== PE O-18:0_22:6 ==

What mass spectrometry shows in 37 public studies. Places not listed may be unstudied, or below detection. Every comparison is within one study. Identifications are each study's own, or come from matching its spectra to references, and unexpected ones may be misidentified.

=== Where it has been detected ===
* blood plasma (Homo sapiens) | 3 studies
* blood plasma (Mus musculus) | 3 studies
* left ventricle (Homo sapiens) | 2 studies
* bone marrow-derived macrophages (Mus musculus) | 2 studies
* liver (Mus musculus) | 2 studies
* blood serum (Mus musculus) | 2 studies
* skeletal muscle (Danio rerio) | 1 study
* aortic valve (Homo sapiens) | 1 study
* MCF-7 cells (Homo sapiens) | 1 study
* T-47D cells (Homo sapiens) | 1 study
* A549 cells (Homo sapiens) | 1 study
* iPSC-derived microglia (Homo sapiens) | 1 study
* MIA PaCa-2 cells (Homo sapiens) | 1 study
* HAP1 cells (Homo sapiens) | 1 study
* HEK293 cells (Homo sapiens) | 1 study
* dorsolateral prefrontal cortex (Homo sapiens) | 1 study
* HT-1080 cells (Homo sapiens) | 1 study
* microglia (Homo sapiens) | 1 study
* eye (Mus musculus) | 1 study
* small intestine (Mus musculus) | 1 study
* heart (Mus musculus) | 1 study
* blood serum (Mus musculus with Toxoplasma gondii) | 1 study
* lung (Mus musculus) | 1 study
* lung (Mus musculus with Mycobacterium tuberculosis) | 1 study
* heart ventricle (Mus musculus) | 1 study
* liver tumor (Mus musculus) | 1 study
* brain (Mus musculus) | 1 study
* microglia (Mus musculus) | 1 study
* CD8+ T cells (Mus musculus) | 1 study
* cortex (Mus musculus) | 1 study
* spleen (Myotis lucifugus) | 1 study
* spleen (Myotis lucifugus with Pseudogymnoascus destructans) | 1 study
* white adipose tissue (Myotis lucifugus) | 1 study
* blood plasma (Rattus norvegicus) | 1 study

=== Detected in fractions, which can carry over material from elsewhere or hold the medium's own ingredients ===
* skeletal muscle, mitochondria (Homo sapiens) | 1 study
* blood plasma, lipoprotein fractions (Mus musculus) | 1 study
* kidney cortex, mitochondria (Rattus norvegicus) | 1 study

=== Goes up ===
* pansteatitis vs healthy, in males — adipose tissue of wild-caught male Mozambique tilapia from Loskop Dam — 1.7× (n=9)
* chronic unpredictable mild stress vs unstressed control, both given saline — plasma of adult male Sprague-Dawley rats — 1.5× (n=8)
* alkylglycerol diet vs standard chow, in dilated cardiomyopathy — blood plasma of 26-week-old female mice — 3.1× (n=7)
* alkylglycerol diet vs standard chow, in non-transgenic mice — blood plasma of 26-week-old female mice — 2.4× (n=11)
* alkylglycerol diet vs standard chow, in dilated cardiomyopathy — blood plasma of 26-week-old male mice — 2.5× (n=8)
* acetylated LDL preload vs untreated — bone marrow-derived macrophages from male C57BL/6J mice — 1.7× (n=4)
* TLR3 ligand (48 h) vs untreated — bone marrow-derived macrophages from male C57BL/6J mice — 2.6× (n=4)
* TLR4 ligand (48 h) vs untreated — bone marrow-derived macrophages from male C57BL/6J mice — 2× (n=4)
* TLR3 ligand (48 h) vs no ligand, both preloaded with acetylated LDL — bone marrow-derived macrophages from male C57BL/6J mice — 1.9× (n=4)
* TLR3 ligand (24 h) vs untreated — bone marrow-derived macrophages differentiated in culture from C57BL/6J mice — 1.7× (n=4)
* TLR4 ligand (24 h) vs untreated — bone marrow-derived macrophages differentiated in culture from C57BL/6J mice — 1.8× (n=4)
* TLR3 ligand (48 h) vs untreated — bone marrow-derived macrophages differentiated in culture from C57BL/6J mice — 1.9× (n=4)
* TLR4 ligand (48 h) vs untreated — bone marrow-derived macrophages differentiated in culture from C57BL/6J mice — 1.8× (n=4)
* TLR7 ligand (48 h) vs untreated — bone marrow-derived macrophages differentiated in culture from C57BL/6J mice — 1.6× (n=4)
* TLR3 ligand (48 h) vs untreated, wild type — bone marrow-derived macrophages from C57BL/6J mice — 2.3× (n=3)
* TLR4 ligand (48 h) vs untreated, wild type — bone marrow-derived macrophages from C57BL/6J mice — 2.4× (n=4)
* TLR3 ligand (48 h) vs untreated, TRIF knockout — bone marrow-derived macrophages from C57BL/6J mice — 1.7× (n=4)
* TLR3 ligand (48 h) vs untreated — bone marrow-derived macrophages from C57BL/6J mice — 1.7× (n=4)
* TLR4 ligand (48 h) vs untreated — bone marrow-derived macrophages from C57BL/6J mice — 2.3× (n=4)
* TLR4 ligand (48 h) vs untreated, in MyD88 knockout — bone marrow-derived macrophages from C57BL/6J mice — 2.1× (n=4)
* interferon-beta vs untreated — bone marrow-derived macrophages from C57BL/6J mice, wild-type — 1.8× (n=4)
* interferon-gamma vs untreated — bone marrow-derived macrophages from C57BL/6J mice, wild-type — 1.8× (n=4)
* TLR3 ligand vs untreated — bone marrow-derived macrophages from C57BL/6J mice, wild-type — 2.5× (n=4)
* TLR4 ligand vs untreated — bone marrow-derived macrophages from C57BL/6J mice, wild-type — 1.7× (n=4)
* TLR4 ligand plus interferon-gamma vs untreated — bone marrow-derived macrophages from C57BL/6J mice, wild-type — 3.3× (n=4)
* G6pd knockout vs G6pd control — activated splenic naive CD8+ T cells from male C57BL/6J mice, cultured with anti-CD3, anti-CD28 and IL-2 for 24 h — 2.9× (n=3)
* alkylglycerol diet vs standard chow, in dilated cardiomyopathy — ventricles of 26-week-old female mice — 5.6× (n=7)
* alkylglycerol diet vs standard chow, in non-transgenic mice — ventricles of 26-week-old female mice — 6.4× (n=11)
* alkylglycerol diet vs standard chow, in dilated cardiomyopathy — ventricles of 26-week-old male mice — 5.8× (n=8)
* alkylglycerol diet vs standard chow, in non-transgenic mice — ventricles of 26-week-old male mice — 6.3× (n=7)

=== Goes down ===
* dnPI3K transgene (homozygous) vs non-transgenic, females — atria of approximately 20-week-old female FVB/N mice — 2× (n=10)
* dnPI3K transgene (heterozygous) vs non-transgenic, females — atria of approximately 20-week-old female FVB/N mice — 1.9× (n=10)
* dnPI3K transgene (homozygous) vs non-transgenic, males — atria of approximately 20-week-old male FVB/N mice — 2.2× (n=7)
* dnPI3K transgene (heterozygous) vs non-transgenic, males — atria of approximately 20-week-old male FVB/N mice — 1.9× (n=10)
* TLR4 ligand (48 h) vs no ligand, both preloaded with acetylated LDL — bone marrow-derived macrophages from male C57BL/6J mice — 1.6× (n=4)
* chronic 10% CCl4 vs olive oil control — liver of adult male mice — 2× (n=6)
* palbociclib (200 nM, 7 days) vs DMSO — human MCF-7 breast cancer cells — 2× (n=4)
* dnPI3K transgene (homozygous) vs non-transgenic, females — ventricles of approximately 20-week-old female FVB/N mice — 2.1× (n=11)
* dnPI3K transgene (heterozygous) vs non-transgenic, females — ventricles of approximately 20-week-old female FVB/N mice — 1.5× (n=10)
* dnPI3K transgene (homozygous) vs non-transgenic, males — ventricles of approximately 20-week-old male FVB/N mice — 1.9× (n=7)